# Gallus gallus MCFD2, Multiple coagulation factor deficiency 2

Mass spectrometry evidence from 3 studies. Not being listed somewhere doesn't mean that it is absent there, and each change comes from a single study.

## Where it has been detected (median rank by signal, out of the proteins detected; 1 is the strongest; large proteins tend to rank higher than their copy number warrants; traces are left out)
liver [rank 930 of 5300 (1 study)]
blood plasma [rank 380 of 660 (1 study)]
DT40 cells [rank 3300 of 6100 (1 study)]